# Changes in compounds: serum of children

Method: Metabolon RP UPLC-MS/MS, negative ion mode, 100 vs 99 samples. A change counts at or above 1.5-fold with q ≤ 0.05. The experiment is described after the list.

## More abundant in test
* Fibrinopeptide A (5-16) [4.2x, 59/65 agree, q=6e-16]
* Pregnenolone sulfate [3.7x, 77/96 agree, q=1e-13]
* Pregnenediol sulfate [3.4x, 80/100 agree, q=1e-16]
* Fibrinopeptide A (3-16) [3.3x, 60/65 agree, q=5e-17]
* Tetrahydrocortisol sulfate [3.2x, 74/89 agree, q=6e-09]
* Pregnenetriol sulfate [3.2x, 82/100 agree, q=9e-14]
* Fibrinopeptide A [2.9x, 49/52 agree, q=2e-09]
* Taurocholic acid [2.8x, 80/98 agree, q=4e-06]
* 21-Hydroxypregnenolone disulfate [2.8x, 79/91 agree, q=3e-11]
* 5alpha-Pregnane-3beta,20alpha-diol monosulfate [2.7x, 72/95 agree, q=3e-11]
* N-Formylanthranilic acid [2.5x, 90/100 agree, q=1e-16]
* Lithocholic acid sulfate [2.4x, 72/94 agree, q=3e-07]
* Taurochenodeoxycholic acid [2.4x, 78/100 agree, q=2e-05]
* Hexanoylglutamine [2.4x, 75/99 agree, q=3e-06]
* Phenyllactic acid [2.1x, 94/100 agree, q=2e-20]
* Taurolithocholic acid 3-sulfate [2.1x, 75/99 agree, q=1e-05]
* Taurocholenate sulfate [2x, 85/100 agree, q=2e-10]
* 1-Carboxyethylphenylalanine [2x, 88/100 agree, q=3e-14]
* Pregnenetriol disulfate [1.9x, 82/100 agree, q=1e-11]
* Glycochenodeoxycholic acid glucuronide [1.9x, 76/100 agree, q=7e-07]
* Glycocholic acid [1.9x, 79/100 agree, q=0.0007]
* Fibrinopeptide A, des-ala(1) [1.9x, 60/85 agree, q=0.0003]
* Glycodeoxycholic acid 3-sulfate [1.9x, 76/97 agree, q=3e-06]
* Cortisol [1.8x, 80/100 agree, q=5e-11]
* Fibrinopeptide A (2-15) [1.8x, 57/78 agree, q=0.0002]
* Taurochenodeoxycholic acid 3-sulfate [1.8x, 67/94 agree, q=0.0002]
* Taurodeoxycholic acid 3-sulfate [1.8x, 56/78 agree, q=0.0001]
* Kynurenic acid [1.8x, 86/100 agree, q=3e-10]
* 5alpha-Pregnane-3beta,20alpha-diol disulfate [1.8x, 76/99 agree, q=1e-08]
* Glycochenodeoxycholic acid 3-sulfate [1.8x, 74/100 agree, q=3e-05]
* Hexadecanedioic acid [1.7x, 84/100 agree, q=1e-08]
* 2-Hydroxyisocaproic acid [1.7x, 85/100 agree, q=1e-10]
* Androstenediol monosulfate [1.7x, 67/89 agree, q=4e-05]
* p-Cresol glucuronide [1.6x, 62/88 agree, q=0.01]
* 6-Oxopiperidine-2-carboxylic acid [1.6x, 83/100 agree, q=8e-10]
* Glycochenodeoxycholic acid [1.6x, 72/100 agree, q=0.02]
* Phenylacetic acid [1.5x, 70/97 agree, q=0.001]
* 4-Methyl-2-oxopentanoic acid [1.5x, 86/100 agree, q=1e-13]
* 3-Methyl-2-oxobutanoic acid [1.5x, 85/100 agree, q=1e-16]

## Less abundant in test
* Azelaic acid [51x, 97/100 agree, q=1e-30]
* Undecanedioic acid [42x, 90/91 agree, q=1e-30]
* 8-Hydroxyoctanoic acid [5.6x, 29/30 agree, q=4e-25]
* Oxalic acid [3.9x, 92/100 agree, q=2e-24]
* 12-HETE [3x, 85/100 agree, q=3e-14]
* o-Cresol sulfate [2.9x, 86/100 agree, q=5e-15]
* Indolepropionic acid [2.9x, 81/100 agree, q=3e-10]
* 3-Methoxycatechol sulfate [2.9x, 66/88 agree, q=3e-05]
* 14-HDoHE or 17-HDoHE [2.6x, 80/92 agree, q=8e-14]
* Catechol sulfate [2.3x, 77/100 agree, q=8e-10]
* 2,4-Dimethylphenol sulfate or 2,5-Dimethylphenol sulfate [2.2x, 81/100 agree, q=2e-13]
* beta-Citrylglutamic acid [2.2x, 94/99 agree, q=8e-22]
* 5-Hydroxyhexanoic acid [2.1x, 94/97 agree, q=2e-26]
* LPG 18:2 [2.1x, 77/82 agree, q=8e-17]
* FA 7:0 [2x, 97/100 agree, q=9e-25]
* Dodecanedioic acid [2x, 83/96 agree, q=2e-09]
* Methyl glucopyranoside [2x, 88/100 agree, q=3e-14]
* 2,3-Dihydroxy-2-methylbutyric acid [1.9x, 56/69 agree, q=0.0003]
* 4-Allylphenol sulfate [1.9x, 82/99 agree, q=4e-05]
* 4-Pyridoxic acid [1.8x, 89/100 agree, q=3e-18]
* N-Stearoylserine [1.8x, 74/86 agree, q=1e-12]
* 2,6-Dihydroxybenzoic acid [1.7x, 71/100 agree, q=8e-06]
* N-Acetyl-2-aminooctanoic acid [1.7x, 75/100 agree, q=1e-05]
* Thromboxane B2 [1.7x, 71/94 agree, q=2e-05]
* 2-Methylcitric acid or Homocitric acid [1.6x, 72/100 agree, q=1e-06]
* 12-HHTrE [1.6x, 74/97 agree, q=1e-06]
* Guaiacol sulfate [1.6x, 72/100 agree, q=5e-05]
* Tartronic acid [1.6x, 31/40 agree, q=9e-05]
* 6-Bromotryptophan [1.5x, 69/98 agree, q=2e-06]
* N-Acetylmethionine [1.5x, 82/99 agree, q=9e-11]
* 2-Hydroxyhexanoic acid [1.5x, 72/92 agree, q=2e-06]

The comparison: Plasmodium falciparum malaria vs before infection. Serum from children in rural Burkina Faso was compared between samples collected at enrolment, before Plasmodium falciparum infection, and samples collected during clinical malaria. Blood-stage infection causes fever, red cell destruction and systemic inflammation. Metabolites were measured by untargeted reversed-phase UPLC-MS/MS in negative ion mode.

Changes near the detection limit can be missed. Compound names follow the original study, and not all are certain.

Fibrinopeptide A fragments rise, consistent with coagulation activation, and pregnenolone-derived steroid sulfates and taurine- and glycine-conjugated bile acids also increase. The very large drops in azelaic and undecanedioic acids may reflect diet or other differences between the two collection times.